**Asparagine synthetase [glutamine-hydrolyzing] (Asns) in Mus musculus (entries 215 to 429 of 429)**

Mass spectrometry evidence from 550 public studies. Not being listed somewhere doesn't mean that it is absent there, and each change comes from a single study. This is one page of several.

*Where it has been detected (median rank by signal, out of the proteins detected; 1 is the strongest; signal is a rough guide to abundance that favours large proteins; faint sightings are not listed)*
AML cells — rank 2800 of 5600 (1 study)
diaphragm — rank 2900 of 6100 (1 study)
retina — rank 2800 of 5800 (7 studies, 1500 to 4000)
hippocampal CA pyramidal cell layer — rank 2300 of 3800 (1 study)
inhibitory forebrain neurons — rank 2300 of 3800 (1 study)
dentate gyrus granule cell layer — rank 2300 of 3700 (1 study)
lung — rank 3000 of 6500 (12 studies, middle half 1900 to 3500)
sciatic nerve — rank 3200 of 6700 (4 studies, 2100 to 3800)
spinal cord macrophages — rank 3800 of 8400 (1 study)
forebrain — rank 3900 of 7600 (1 study)
heart — rank 3400 of 5600 (4 studies, 2300 to 4800)
cardiac outflow tract — rank 3600 of 6200 (1 study)
liver sinusoidal endothelial cells — rank 3900 of 6500 (1 study)
mast cells — rank 3900 of 6600 (1 study)
thoracic aorta — rank 4400 of 7900 (1 study)
B cells — rank 4700 of 7500 (1 study)
thymus — rank 5100 of 7900 (2 studies, 5000 to 5200)

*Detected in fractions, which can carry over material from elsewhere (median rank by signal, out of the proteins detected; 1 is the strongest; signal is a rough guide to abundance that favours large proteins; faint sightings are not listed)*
embryonic fibroblasts, cytoplasm — rank 85 of 2000 (1 study)
MC38 cells, culture medium — rank 89 of 1800 (1 study)
Neuro-2a cells, soluble fraction — rank 100 of 1300 (1 study)
frontal cortex, synaptosomes — rank 170 of 3000 (1 study)
embryonic stem cells, cytosol — rank 200 of 3300 (1 study)
C2C12 cells, cytoplasm — rank 300 of 6900 (1 study)
primary myoblasts, cytoplasm — rank 240 of 3800 (1 study)
small intestine, extracellular vesicles — rank 120 of 900 (1 study)
MH-S cells, extracellular vesicles — rank 290 of 4300 (1 study)
epiblast stem cells, chromatin — rank 290 of 4000 (1 study)
embryonic stem cells, nucleus — rank 310 of 4200 (1 study)
hepatic stellate cells, cytosol — rank 280 of 3100 (1 study)
stem cells, chromatin — rank 420 of 4300 (1 study)
Tm1 cells, culture medium — rank 210 of 940 (1 study)
cancer-associated fibroblasts, culture medium — rank 400 of 3400 (1 study)
E0771 LM2 cells, plasma membrane — rank 410 of 3300 (1 study)
early differentiated embryonic stem cells, chromatin — rank 470 of 4200 (1 study)
T-cell blasts, exosomes — rank 480 of 3500 (1 study)
SCLC cells, extracellular vesicles — rank 400 of 2300 (1 study)
9091 pancreatic cancer cells, culture medium — rank 480 of 2700 (1 study)
small intestinal epithelial cells, cytosol — rank 650 of 4900 (1 study)
embryonic fibroblasts, membranes — rank 560 of 3700 (1 study)
4T1 cells, extracellular vesicles — rank 310 of 1100 (1 study)
pancreas, soluble fraction — rank 610 of 4000 (1 study)
brain endothelial cells, extracellular vesicles — rank 720 of 4900 (1 study)
pluripotent stem cells, chromatin — rank 760 of 5600 (1 study)
iKras PDAC cells, OOPS organic phase — rank 550 of 2800 (1 study)
dermal microvascular endothelial cells, extracellular vesicles — rank 610 of 3300 (1 study)
embryonic stem cells, chromatin — rank 700 of 3900 (4 studies, 290 to 1200)
cerebral cortex, cytosol — rank 1100 of 8200 (1 study)
pancreatic cancer cells, culture medium — rank 650 of 2800 (1 study)
cortical neuron soma, soma — rank 950 of 5800 (1 study)
cortical neuron neurites, neurites — rank 840 of 4500 (1 study)
bone marrow, cytoplasm — rank 1200 of 7300 (1 study)
hippocampus, cytosol — rank 1200 of 7800 (1 study)
mesothelial cells, cytosol — rank 920 of 4200 (1 study)
intestinal organoids, mitochondria — rank 790 of 2700 (1 study)
T-cell blasts, T-cell immunological synaptosomes — rank 980 of 3300 (1 study)
striatum, synaptosomes — rank 1500 of 7800 (1 study)
bone marrow neutrophils, neutrophil extracellular traps (Mus musculus with SFTS virus) — rank 1100 of 4200 (1 study)
gonadal white adipocytes, culture medium — rank 1800 of 6900 (1 study)
cerebral cortex, synaptoneurosomes — rank 2400 of 8600 (1 study)

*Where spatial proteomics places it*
cytosol — E14TG2a cells, RAW264.7 cells

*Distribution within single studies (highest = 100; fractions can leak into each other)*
brain 100, kidney 36, liver 31
BV-2 cells 100, cultured microglia 17, microglia 1
brain 100, liver 69, kidney 30
gonadal adipose tissue 100, bone marrow 84, spleen 75, stomach 71, down to kidney 15
paw skin 100, dorsal spinal cord 67, dorsal root ganglion 54, sciatic nerve 34
fractions of neural stem cells: cytosol 100, whole 50, nucleus 8
fractions of 4T1 cells: small extracellular vesicles 100, large extracellular vesicles 66, blebbisomes 50, 2800 g pellet 26, down to motile vesicles 16

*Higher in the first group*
primary B cells from mouse lymph nodes, activated in culture; LPS + IL-4 stimulation vs naive: quantified only in LPS + IL-4 (n=3)
primary B cells from mouse lymph nodes; MYCi361 vs untreated, both activated: 3.9x (n=3)
primary B cells from mouse lymph nodes; activated vs naive: quantified only in Activated control (n=3)
CD19+ B cells sorted from lymph nodes of adult C57BL/6 mice; LPS and IL-4 (24 h) vs naive: quantified only in LPS + IL-4 (n=3)
splenic CD23+ B cells from mice, purified and stimulated in vitro; TLR9 ligand added vs none, in wild-type B cells stimulated with anti-IgM and anti-CD40: 5.4x (n=4)
splenic CD23+ B cells from mice, purified and stimulated in vitro; TLR9 ligand added vs none, in Rock1 knockout B cells stimulated with anti-IgM and anti-CD40: 6.3x (n=4)
B cells purified from lymph nodes of adult C57BL/6 mice; anti-CD40 + IL-4 (40 h) vs naive: quantified only in CD40 + IL-4 (n=3)
B cells purified from lymph nodes of adult C57BL/6 mice; anti-IgM (40 h) vs naive: quantified only in IgM (n=3)
B cells purified from lymph nodes of adult C57BL/6 mice; anti-IgM + anti-CD40 (40 h) vs naive: quantified only in IgM + CD40 (n=3)
B cells purified from lymph nodes of adult C57BL/6 mice; anti-IgM + anti-CD40 + IL-4 (40 h) vs naive: quantified only in IgM + CD40 + IL-4 (n=3)
B cells purified from lymph nodes of adult C57BL/6 mice; anti-IgM + IL-4 (40 h) vs naive: quantified only in IgM + IL-4 (n=3)
blastocysts from C57BL/6J female x PWK/PhJ male mice, cultured in vitro from 8-cell embryos vs full-grown oocytes of C57BL/6J female mice; blastocyst vs full-grown oocyte: quantified only in Blastocyst (n=2)
single pre-implantation mouse embryos; FOXO inhibitor vs none, both under mTOR inhibitor for 5 days: 2.7x (n=4)
Ly6C-high CD11b-low monocytes (homeostatic osteoclast precursors) sorted from bone marrow of mice; chronic inflammation vs control, in CD11b-low precursors: 2.2x (n=4)
flow-sorted bone marrow neutrophils of adult mice; Candida albicans infection (5 days) vs PBS injection: 2.9x (n=3)
sorted CD45-intermediate B220-intermediate IgM-negative pro- and pre-B cell precursors from bone marrow of mice; leukemia with heterozygous mutant IL7R vs control pro/pre-B cells: quantified only in IL7R het leukemia (n=3)
sorted CD45-intermediate B220-intermediate IgM-negative pro- and pre-B cell precursors from bone marrow of mice; leukemia with homozygous mutant IL7R vs control pro/pre-B cells: quantified only in IL7R hom leukemia (n=3)
mouse CD8 T cells activated and expanded in culture for 8 days; SGC-0946 vs DMSO: 1.6x (n=4)
CD8+ T cells from wild-type mice; CD3/CD28 stimulation for 48 h vs not stimulated, Foxk1 knockout: 16x (n=4)
FFPE colon tissue of mice; DSS colitis vs untreated: 2.2x (n=3)
EpCAM+ colonic epithelial cells sorted from distal colon of C57BL/6 mice; wild-type C. rodentium-attached cells (6 dpi) vs uninfected: 2.4x (n=3)
EpCAM+ colonic epithelial cells sorted from distal colon of C57BL/6 mice; CRM12 C. rodentium-attached cells (6 dpi) vs uninfected: 1.8x (n=3)
astrocytes cultured from postnatal cerebral cortex of C57BL/6J mice; EGF + bFGF vs bFGF alone (10-day culture): 2.2x (n=4)
mouse embryonic fibroblasts and early iPSC colonies during reprogramming with Yamanaka factors; day 3 vs day 0 of reprogramming, wild-type: 1.9x (n=3)
mouse embryonic fibroblasts and early iPSC colonies during reprogramming with Yamanaka factors; day 3 vs day 0 of reprogramming, CYLD-deficient: 1.9x (n=3)
cortex of E15.5 mouse embryos; Yamanaka factor induction (i4F-NES) vs control: 1.8x (n=4)
chromatin purified by SPACE from 46C mouse embryonic stem cells; 2i + LIF medium vs serum + LIF medium: 1.9x (n=2)
46C mouse embryonic stem cells; 2i + LIF medium vs serum + LIF medium: 2.1x (n=2)
mouse EPP2 pancreatic cancer cells with doxycycline-induced Cas9; Ctu1 knockout vs control, both DMSO: 1.6x (n=5)
mouse EPP2 pancreatic cancer cells with doxycycline-induced Cas9; Elp3 knockout vs control, both DMSO: 2.1x (n=5)
mouse EPP2 pancreatic cancer cells with doxycycline-induced Cas9; Ctu1 knockout vs control, both with 50 nM rapamycin: 2.1x (n=5)
mouse EPP2 pancreatic cancer cells with doxycycline-induced Cas9; Elp3 knockout vs control, both with 50 nM rapamycin: 2.2x (n=5)
gastrocnemius muscle of adult male mice; muscle-specific Taz knockout vs wild type, both on high-fat control diet: quantified only in KO high-fat (n=5)
gastrocnemius muscle of adult male mice; muscle-specific Taz knockout vs wild type, both on high-fat diet with fish oil: 11x (n=4)
gastrocnemius muscle of adult male mice; COX10 knockout vs wild type: quantified only in COX10 knockout (n=3)
heart tissue of mice; heterozygous Chchd10 mutant knock-in vs wild type: 2.3x (n=4)
heart of young mice; cardiac-specific Cox10 knockout vs wild type: 4.9x (n=5)
NP-40 soluble fraction of left ventricles of 14-17 week old mice; Rbm20 P635L knock-in vs wild type: 2.3x (n=6)
NP-40 soluble fraction of left ventricles of 14-17 week old mice; Rbm20 R636Q knock-in vs wild type: 2.6x (n=6)
left ventricular heart tissue of mice with cardiomyocyte-selective Rhot1/2 deletion or controls; cardiomyocyte Rhot1/2 knockout vs control, at 1 day of age: 2.2x (n=6)
immortalized adult-derived mouse microglial (IMG) cells; LPS (24 h) vs untreated, in wild type cells: 1.5x (n=3)
immortalized adult-derived mouse microglial (IMG) cells; LPS (24 h) vs untreated, in Kdm5b knockout cells: 1.7x (n=3)
immortalized bone-marrow-derived macrophages from mice; Pam3CSK4 (100 ng/mL, 6 h) vs untreated: 1.8x (n=3)
immortalized bone-marrow-derived macrophages from mice; Pam3CSK4 priming then transfected Kdo2-lipid A vs untreated: 1.7x (n=3)
immortalized bone-marrow-derived macrophages from mice; Pam3CSK4 priming then transfected lipid IVa vs untreated: 1.5x (n=3)
immortalized mouse macrophages (wild type); LPS (24 h) vs untreated: 1.6x (n=3)
intestinal crypts from adult Apc wild-type mice; Stard7 intestinal epithelial knockout vs Stard7 floxed control, in Apc wild-type mice: 3x (n=5)
intestinal epithelial cells isolated from the colon of mice; wild-type Citrobacter rodentium infection vs uninfected: 1.5x (n=2)
kidney of adult male C57BL/6 mice; sepsis-associated acute kidney injury vs sepsis without kidney injury, both 24 h after LPS: quantified only in SA-AKI (n=6)
kidney of male mice; ischemia-reperfusion injury vs sham, both on control diet: 2.2x (n=3)
kidney of male mice; ischemia-reperfusion injury vs sham, both on methionine-deprived diet: 2.1x (n=3)
mouse kidney medullary (KM) cells; ethanol vs untreated, in wild-type cells: 1.8x (n=3)
mouse kidney medullary (KM) cells; ethanol vs untreated, in Bbs4 knockout cells: 1.8x (n=3)
Slc33a1 knockout KPK mouse lung cancer cells; Slc33a1 knockout with empty vector vs Slc33a1 cDNA add-back: 2.2x (n=3)
whole lenses of postnatal day 1 C57BL/6J mice vs whole lenses of embryonic day 15.5 C57BL/6J mice; postnatal day 1 vs embryonic day 15.5, wild type: 1.4x (n=3)
liver of LAP-tTA/tetO-MYC mice; MYC-driven hepatocellular carcinoma (MYC on) vs normal liver (MYC off): 2.6x (n=9)
livers of adult female mice after 24 h fasting; hepatocyte Tsc1 knockout with RagA GTP vs wild type: 5x (n=4)
liver of mice; liver-specific Lonp1 knockout vs wild type: 20x (n=3)
mouse macrophages in culture; Neisseria OMVs (50 µg/mL, 24 h) vs PBS: 1.8x (n=3)
cultured primary mouse mast cells; IL-4 and IL-33 vs untreated: 1.8x (n=4)
allograft tumors of mouse melanoma cells grown in C57BL/6 mice; Ndufs4 knockout vs non-targeting control: 1.5x (n=4)
oocyte-like cells (mini-oocytes) induced in culture from mouse embryonic stem cells vs fully grown oocytes collected from ovaries of mice; 4F mini-oocytes (day 21) vs in vivo fully grown oocytes: 4x (n=3)
oocyte-like cells (mini-oocytes) induced in culture from mouse embryonic stem cells vs fully grown oocytes collected from ovaries of mice; 8F mini-oocytes (day 21) vs in vivo fully grown oocytes: 7.4x (n=3)
neocortex lysate of CD-1 mice; P0 vs E17: 1.9x (n=3)
primary hepatocytes isolated from liver of adult male C57BL/6NTac mice and 2D-cultured vs liver of adult male C57BL/6NTac mice; 24 h 2D culture of primary hepatocytes vs whole liver: quantified only in Cultured 24 h (n=8)
serum-free conditioned medium of mouse RAW264.7 macrophage cells; DMXAA (4 h) vs DMSO: 1.7x (n=3)
phagosomes isolated from RAW264.7 mouse macrophages; IFN-γ activation vs resting: 2.2x (n=3)
sorted male germ cells from mouse testis; round spermatids vs late diplotene spermatocytes: 6.4x (n=3)
sciatic nerve of 4-week-old male mice; spared nerve injury vs sham surgery, 14 days after: 1.6x (n=6)
back skin of adult mice; imiquimod with vehicle gel vs vehicle gel only: 2x (n=6)
splenic B cells from adult C57BL/6J mice; fluvastatin pre-treatment vs none, both LPS + IL-4 in normal medium: 1.8x (n=4)

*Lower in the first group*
conditioned medium of lethally irradiated mouse 3T3-J2 fibroblast feeder cells; low-quality vs standard-quality feeder layer, medium at 16 h: 2.6x (n=3)
secreted proteins in concentrated culture supernatant of mouse 9091 pancreatic cancer cells; trametinib plus nintedanib (3 days) vs untreated: 2.9x (n=3)
secreted proteins in concentrated culture supernatant of mouse 9091 pancreatic cancer cells; trametinib plus nintedanib (7 days) vs untreated: 8.6x (n=3)
primary B cells from mouse lymph nodes, activated in culture; rapamycin vs no rapamycin, both with anti-IgM + anti-CD40 + IL-4: 7.8x (n=3)
single pre-implantation mouse embryos; mTOR inhibitor (5 days) vs normal E4.5: 2.2x (n=4)
single pre-implantation mouse embryos; CPT1 inhibitor vs none, both under mTOR inhibitor for 5 days: 2x (n=4)
interscapular brown adipose tissue of mice; high-fat diet vs normal chow diet: 1.3x (n=4)
C2C12 mouse myoblast cells; Zbed6 knockout vs wild type: 2.1x
CD8 T cells sorted from lymph nodes of P14 TCR-transgenic mice after in vitro peptide stimulation; PD184352 (2 uM) vs no inhibitor, both GP33-stimulated for 24 h: 2.6x (n=3)
mouse embryonic fibroblasts and early iPSC colonies during reprogramming with Yamanaka factors; CYLD-deficient vs wild-type, day 3 of reprogramming: 2.6x (n=3)
mouse embryonic fibroblasts and early iPSC colonies during reprogramming with Yamanaka factors; CYLD-deficient vs wild-type, day 4 of reprogramming: 3x (n=3)
SV40-immortalized mouse embryonic fibroblasts; 0.5 mM glyoxal (24 h) vs untreated: 2x (n=4)
mouse embryonic stem cells (E14TG2a) differentiated towards epiblast-like cells; 48 h of epiblast-like cell induction vs untreated: 2.5x (n=4)
mouse embryonic stem cells (E14TG2a) differentiated towards epiblast-like cells; 72 h of epiblast-like cell induction vs untreated: 1.9x (n=4)
mouse E14Tg2a embryonic stem cells; serum/LIF steady state vs 2iL ground state: 1.5x (n=3)
mouse E14Tg2a embryonic stem cells; epiblast-like stem cells (72 h) vs 2iL ground state: 2.6x (n=3)
mouse E14Tg2a embryonic stem cells; 2iL to serum/LIF for 3 days vs 2iL: 2.4x (n=3)
mouse E14Tg2a embryonic stem cells; 2iL to serum/LIF for 7 days vs 2iL: 2.1x (n=3)
mouse E14Tg2a embryonic stem cells; PD0325901 only (CHIR99021 withdrawn) for 1 day vs 2iL: 1.5x (n=3)
female 1.8 XX mouse embryonic stem cells; XO vs XX wild type: 1.6x (n=6)
epiblast-like cells differentiated for 48 h from mouse J1 embryonic stem cells vs naive mouse J1 embryonic stem cells cultured in 2i/LIF; epiblast-like cells (48 h differentiation) vs naive embryonic stem cells, both wild type: 3.2x (n=3)
mouse embryonic stem cell-derived gastruloids; 48 h vs 0 h: 1.9x (n=3)
mouse embryonic stem cell-derived gastruloids; 72 h vs 0 h: 3.2x (n=3)
mouse embryonic stem cell-derived gastruloids; 96 h vs 0 h: 2.3x (n=3)
mouse embryonic stem cell-derived gastruloids; 120 h vs 0 h: 2.4x (n=3)
primary hepatocytes isolated from mouse liver, cultured; Lrrc58 siRNA B vs scramble siRNA: 1.3x (n=5)
inguinal white adipose tissue of adult male C57BL/6J mice; high-fat diet-induced obesity vs chow-fed control: 1.9x (n=5)
mini-gut organoids grown from mouse Lgr5+ intestinal stem cells in Matrigel; differentiated enterocyte-like state (Wnt inhibition with IWP-2) vs crypt-like state (Wnt stimulation with CHIR99021): 1.5x (n=3)
mini-gut organoids grown in Matrigel from mouse Lgr5+ intestinal stem cells; differentiated (Wnt inhibition, IWP-2) vs crypt-like (Wnt stimulation, CHIR99021): 1.5x (n=3)
small intestinal organoids from VillinCreER T2 Cdk8 flox/flox Cdk19 knockout mice; 4-OHT-induced Cdk8 deletion (Cdk8/19 knockout) vs ethanol vehicle: 1.6x (n=3)
kidney of C57BL/6J mice; 4 weeks vs 1 week of age: 1.7x (n=10)
liver of C57BL/6J mice; 4 weeks vs 1 week of age: 11x (n=10)
liver of mice; high-fat diet vs normal chow diet: 2.6x (n=8)
quiescent primary lung fibroblasts from mice, grown to confluence in culture; 450 mOsm/l medium vs 350 mOsm/l control, both at 37 °C: 2.2x (n=2)
mouse MBEC4 brain microvascular endothelial cells; GCN2iB vs DMSO, in normal arginine medium: 1.5x (n=3)
neocortex lysate of CD-1 mice; E15.5 vs E14: 1.7x (n=3)
islets of Langerhans from young adult mice; beta-cell Atg7 knockout vs littermate control: 1.7x (n=3)
primary myoblasts isolated from mouse gastrocnemius muscle and expanded in culture; ERK inhibitor (24 h) vs DMSO: 2.2x (n=3)
sorted blood reticulocytes of mice; Maea conditional knockout vs wild type: 2.1x (n=3)
sorted blood reticulocytes of mice; Ypel5 conditional knockout vs wild type: 1.4x (n=3)
sorted blood reticulocytes of mice; Ube2h conditional knockout (Vav1-Cre) vs wild type: 2.4x (n=3)
sorted blood reticulocytes of mice; Maea conditional knockout (Vav1-Cre) vs wild type: 2.1x (n=2)
sciatic nerve of C57BL/6J mice; 14-week-old vs 4-week-old females: 1.8x (n=3)
spleen of C57BL/6J mice; 4 weeks vs 1 week of age: 3.5x (n=10)
spleen of C57BL/6J mice; 8 weeks vs 4 weeks of age: 4x (n=10)
testis of 11-month-old male mice; human aromatase overexpression (AROM+) vs wild type: 2.1x (n=3)
testes of adult mice; Mov10l1 conditional knockout vs littermate control: 4.3x (n=5)
testis of six-week-old male C57 mice; NHWD870 (4 mg/kg, 3 weeks) vs untreated: 1.5x (n=3)
visceral white adipose tissue of adult male C57BL/6 mice; high-fat diet vs control diet: 2.1x (n=6)
visceral white adipose tissue of adult male C57BL/6 mice; high-fat diet in low responders vs control diet: 1.5x (n=6)

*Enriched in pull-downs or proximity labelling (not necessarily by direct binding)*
anti-FLAG pull-downs from formaldehyde-crosslinked doxycycline-inducible Dppa3-FLAG mouse embryonic stem cells; DPPA3-FLAG anti-FLAG pull-down vs control IgG: 4.2x (n=3)
anti-KLF5 and control IgG immunoprecipitations from mouse E14 embryonic stem cells; KLF5 antibody pull-down vs IgG control: 3.2x (n=3)
acyl-biotin exchange pull-downs from immortalized mouse bone marrow-derived macrophages; hydroxylamine-treated vs no-hydroxylamine control, untreated cells: 5.4x (n=3)
acyl-biotin exchange pull-downs from immortalized mouse bone marrow-derived macrophages; hydroxylamine-treated vs no-hydroxylamine control, LPS-stimulated cells: 6.8x (n=3)
streptavidin pull-downs from medial forebrain bundle of adult mice with APEX2 expressed in dopaminergic neurons; APEX2 labeling vs APEX2-negative control: 3.3x (n=4)
anti-HA lysosome immunoprecipitates from mouse Neuro-2a neuroblastoma cells; TMEM192-3xHA anti-HA LysoIP vs untagged background, cells without human APOE: 7.2x (n=3)
anti-HA lysosome immunoprecipitates from mouse Neuro-2a neuroblastoma cells; TMEM192-3xHA anti-HA LysoIP vs untagged background, cells expressing human APOE3: 12x (n=3)
anti-KLF5 and control IgG immunoprecipitations from mouse trophoblast stem cells; KLF5 antibody pull-down vs IgG control: 6x (n=3)
streptavidin pull-downs from ventral midbrain of adult mice with APEX2 expressed in dopaminergic neurons; APEX2 labeling vs APEX2-negative control: 14x (n=4)

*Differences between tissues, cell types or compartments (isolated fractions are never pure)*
extracellular vesicles from mouse 4T1 breast cancer cells; MoVes vs small EVs: 5.6x lower (n=3)
extracellular vesicles from mouse 4T1 breast cancer cells; MoVes vs large EVs: 4.9x lower (n=3)
Mus musculus; brain capillary fraction vs whole brain lysate: 4.3x lower (n=4)
Mus musculus; isolated brain endothelial cells vs full brain tissue: 22x lower (n=4)
Mus musculus; cerebellum vs frontal cortex: 1.6x lower (n=8)
Mus musculus; cTECs vs mTECs: 1.4x higher (n=3)
Mus musculus; distal vs proximal colon epithelium: 1.7x lower (n=4)
FACS-sorted cells from mouse embryonic stem cell-derived gastruloids; BFP-positive vs reporter-negative cells: 3.3x higher (n=3)
Mus musculus; kidney vs brain: 2.8x lower (n=2)
Mus musculus; kidney vs brain: 3.4x lower (n=2)
Mus musculus; liver vs brain: 3.3x lower (n=2)
mouse neural stem cells; nucleus vs whole cell input: 5.8x lower (n=4)
mouse neural stem cells; nucleus vs cytosol: 12x lower (n=4)
Mus musculus; preCFU-E vs preMegE, both wild type: 8.7x higher (n=3)
Mus musculus T-cell blasts; CD8+ vs CD4+ T-cell blast lysate: 2.5x higher (n=3)

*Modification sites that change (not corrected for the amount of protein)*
S218 phosphorylation (Q61024): mouse 3T3-L1 adipocytes differentiated in culture; TNF vs untreated, both insulin-stimulated: 1.6x lower (n=4)
S218 phosphorylation (Q61024): mouse 3T3-L1 adipocytes differentiated in culture; dexamethasone vs untreated, both unstimulated: 1.5x lower (n=4)
S218 phosphorylation (Q61024): mouse 3T3-L1 adipocytes differentiated in culture; TNF vs untreated, both unstimulated: 2.6x lower (n=4)